## TMEM163 – Transmembrane protein 163, Homo sapiens

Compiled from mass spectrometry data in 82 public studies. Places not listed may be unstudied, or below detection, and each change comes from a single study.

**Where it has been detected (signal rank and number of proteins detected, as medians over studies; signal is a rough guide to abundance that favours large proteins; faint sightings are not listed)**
- OV231 cells | #540 of 7200 (1 study)
- PEO1 cells | #730 of 6300 (1 study)
- MNT-1 cells | #780 of 5800 (2 studies, 290 to 1300)
- CA1 region of hippocampus | #770 of 5300 (1 study)
- entorhinal cortex | #880 of 4800 (1 study)
- perirhinal cortex | #940 of 4900 (1 study)
- cerebellum | #880 of 3700 (5 studies, 200 to 1600)
- olfactory bulb | #920 of 3300 (1 study)
- temporal cortex | #1200 of 4800 (2 studies, 1100 to 1300)
- brain | #1300 of 4700 (3 studies, 700 to 4100)
- middle temporal gyrus | #1200 of 3200 (1 study)
- iPSC-derived neurons | #1700 of 6600 (3 studies, 1500 to 2400)
- pancreatic islets | #1500 of 5200 (2 studies, 1300 to 1800)
- cerebral cortex | #1600 of 4600 (4 studies, 480 to 2000)
- 451Lu cells | #1500 of 4000 (1 study)
- sensorimotor cortex | #1400 of 3200 (1 study)
- hippocampus | #1700 of 4800 (3 studies, 780 to 2300)
- iPSC-derived midbrain dopaminergic neurons | #2000 of 6800 (2 studies)
- white matter | #1300 of 2600 (1 study)
- brainstem | #1600 of 4000 (1 study)
- substantia nigra | #1900 of 5000 (2 studies, 1300 to 2400)
- iPSC-derived cortical neurons | #1800 of 4600 (1 study)
- LGG275 astrocytoma cells | #2000 of 5300 (1 study)
- induced neurons | #2600 of 8700 (2 studies, 2500 to 2600)
- prefrontal cortex | #2500 of 8500 (1 study)
- frontal cortex | #2100 of 5500 (2 studies, 1900 to 2300)
- K029A cells | #2500 of 6600 (1 study)
- hippocampal graft (Homo sapiens with Mus musculus) | #2700 of 7600 (1 study)
- SW480 cells | #2800 of 6700 (4 studies, 1600 to 4900)
- iPSC-derived cardioids | #2400 of 4600 (1 study)
- exocrine pancreas | #2800 of 5800 (2 studies, 2400 to 3200)
- OV81.2 cells | #3200 of 7200 (1 study)
- melanoma | #3300 of 7300 (1 study)
- cardiac organoids | #2700 of 5000 (2 studies, 1600 to 3800)
- premotor cortex | #2300 of 3700 (1 study)
- iPSC-derived macrophages | #3800 of 9100 (1 study)
- cortical organoids | #3300 of 6100 (1 study)
- pluripotent stem cell-derived neurons | #2700 of 4100 (1 study)
- craniopharyngioma | #3100 of 5300 (1 study)
- peripheral blood mononuclear cells | #3600 of 6600 (1 study)
- pancreatic neuroendocrine neoplasm | #3700 of 7000 (1 study)
- SW620 cells | #3700 of 6800 (3 studies, 3000 to 4700)
- iPSC-derived dopaminergic neurons | #4200 of 8800 (1 study)
- Flp-In T-REx 293 cells | #4100 of 8300 (1 study)
- iPSC-derived cardiomyocytes | #3700 of 6300 (2 studies, 3200 to 4100)
- Huh7 cells | #4200 of 7400 (1 study)
- glioma stem cells | #4300 of 7000 (1 study)
- iPSC-derived neural cells | #4700 of 8300 (1 study)
- iPSC-derived neuronal cells | #4600 of 7600 (1 study)
- cerebral organoids | #4100 of 6100 (1 study)
- HEK293 cells | #4800 of 8100 (2 studies, 4700 to 5000)
- cardiac endothelial cells | #5400 of 8400 (1 study)
- liver endothelial cells | #5400 of 8400 (1 study)
- lung endothelial cells | #5700 of 8500 (1 study)
- kidney endothelial cells | #5700 of 8500 (1 study)
- brain endothelial cells | #5800 of 8500 (1 study)

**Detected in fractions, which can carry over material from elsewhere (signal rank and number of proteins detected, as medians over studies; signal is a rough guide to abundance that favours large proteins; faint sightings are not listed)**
- NGP cells, plasma membrane | #1100 of 5500 (1 study)

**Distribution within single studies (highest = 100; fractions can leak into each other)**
- SK-MEL-1 cells 100, RPMI-7951 cells 3, G-361 cells 1, SH-4 cells 1, down to SK-MEL-3 cells 1

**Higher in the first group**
- cortical organoids (IDMA medium) vs undifferentiated iPSCs [10-week cortical organoids differentiated from human induced pluripotent stem cells vs human induced pluripotent stem cells (UCLiOO017-A-1 line)]: quantified only in IDMA organoid (n=3)
- cortical organoids (BrainPhys medium) vs undifferentiated iPSCs [10-week cortical organoids differentiated from human induced pluripotent stem cells vs human induced pluripotent stem cells (UCLiOO017-A-1 line)]: quantified only in BrainPhys organoid (n=3)
- gefitinib-resistant HCC827/GR vs parental HCC827 [human HCC827 lung adenocarcinoma cells]: 3.7× (n=3)
- doxycycline-induced SPG7 E409Q vs uninduced (DMSO) [human HEK cells with inducible His-tagged SPG7]: 1.5× (n=5)
- ATPAF1, ATPAF2 and FMC1 triple knockout vs wild type [mitoplasts from human HEK293 cells]: 1.8× (n=2)
- Ngn2-induced neurons (18 days) vs hiPSCs [human hiPSC-derived Ngn2-induced neurons vs human hiPSCs]: 15× (n=2)
- day 7 of neuronal induction vs undifferentiated iPSCs [human iPSC-derived cells carrying doxycycline-inducible NGN2, cultured feeder-free]: quantified only in Day 7 neurons (n=3)
- day 14 of neuronal induction vs undifferentiated iPSCs [human iPSC-derived cells carrying doxycycline-inducible NGN2, cultured feeder-free]: quantified only in Day 14 neurons (n=3)
- day 7 of neuronal differentiation vs undifferentiated iPSCs [human KOLF2.1J iPSCs differentiated into neurons in culture]: 21× (n=5)
- day 10 of neuronal differentiation vs undifferentiated iPSCs [human KOLF2.1J iPSCs differentiated into neurons in culture]: 42× (n=5)
- day 14 of neuronal differentiation vs undifferentiated iPSCs [human KOLF2.1J iPSCs differentiated into neurons in culture]: 74× (n=5)
- day 21 of neuronal differentiation vs undifferentiated iPSCs [human KOLF2.1J iPSCs differentiated into neurons in culture]: 80× (n=5)
- day 28 of neuronal differentiation vs undifferentiated iPSCs [human KOLF2.1J iPSCs differentiated into neurons in culture]: 94× (n=5)
- day 15 of differentiation vs day 0, wild type [human LUHMES cells differentiated towards neurons in culture]: quantified only in WT day 15 (n=3)
- PLXNB2 siRNA knockdown vs control siRNA, both as clusters [human MDA-MB-231 breast cancer cells]: 1.6× (n=3)

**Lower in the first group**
- 5 µM FRB44 vs untreated [patient-derived GNS166 glioma stem cells cultured as adherent neural stem cell cultures]: 1.9× (n=4)
- day 1 vs day 0 of neuronal differentiation [H9 human embryonic stem cells differentiating into induced neurons by NGN2 induction]: 1.6× (n=2)
- day 2 vs day 0 of neuronal differentiation [H9 human embryonic stem cells differentiating into induced neurons by NGN2 induction]: 1.5× (n=2)
- day 4 vs day 0 of neuronal differentiation [H9 human embryonic stem cells differentiating into induced neurons by NGN2 induction]: 2.6× (n=2)
- day 6 vs day 0 of neuronal differentiation [H9 human embryonic stem cells differentiating into induced neurons by NGN2 induction]: 3.5× (n=2); this study has 2 more such comparisons
- chronic BRAF-inhibitor resistant vs parental, both DMSO-treated [human K029A melanoma cells]: 42× (n=3)
- squamous cell carcinoma vs adenocarcinoma [early-stage non-small cell lung cancer tumours]: 1.7× (n=32)
- large cell carcinoma vs adenocarcinoma [early-stage non-small cell lung cancer tumours]: 1.6× (n=22)
- large cell neuroendocrine carcinoma vs adenocarcinoma [early-stage non-small cell lung cancer tumours]: 1.5× (n=10)
- wheldone (1 µM, 24 h) vs DMSO [human OV231 ovarian cancer cells]: 2.3× (n=3)
- Pladienolide B (1.5 nM, 48 h) vs untreated [human SW620 colorectal adenocarcinoma cells]: 1.8× (n=3)
- TBXT-inhibiting DARPin D4 vs control DARPin E3_5, both with non-targeting sgRNA [human UM-Chor1 chordoma cells expressing Cas9]: 6.7× (n=3)
- TBXT-inhibiting DARPin D4 vs control DARPin E3_5, both with IGFBP3 knockout [human UM-Chor1 chordoma cells expressing Cas9]: 6.3× (n=3)
- MS chronic inactive lesion vs control white matter [laser-microdissected formalin-fixed post-mortem human brain tissue]: quantified only in control white matter (n=3)

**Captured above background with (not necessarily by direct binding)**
- HA lysosome IP vs FLAG control IP, both mepazine-treated [lysosome immunoprecipitates (LysoIP, HA-tagged) from patient-derived glioblastoma stem-like cells vs FLAG-tag control immunoprecipitates from patient-derived glioblastoma stem-like cells]: 4× (n=4)

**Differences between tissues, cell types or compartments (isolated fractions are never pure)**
- density fraction 7 (mitochondria-enriched EVs) vs fraction 4 (endo-lysosomal-enriched EVs) [extracellular vesicles isolated by density gradient from postmortem brain tissue of individuals with Alzheimer's disease]: 1.7× lower (n=8)
- neurites vs somata, wild-type ZNF804A [Homo sapiens iPSC-derived cortical neurons]: 2× higher (n=5)
- CD44-negative GLAST-negative oligodendrocyte-like cells vs CD44-positive GLAST-positive astrocyte-like cells [sorted cells of the IDH1-mutant astrocytoma-derived line LGG275 after growth factor withdrawal]: quantified only in astrocyte-like (n=3)
- islets vs exocrine tissue, non-pregnant [Homo sapiens]: 3.3× higher (n=6)

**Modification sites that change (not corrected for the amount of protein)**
- S12 phosphorylation (Q8TC26): CRP-XL (10 µg/ml, 5 min) vs resting [washed blood platelets from healthy adult volunteers]: 1.3× higher (n=5)
- S12 phosphorylation (Q8TC26): LB-100 (4 µM, 12 h) vs untreated [human SW-480 colorectal adenocarcinoma cells]: 2.3× higher (n=4)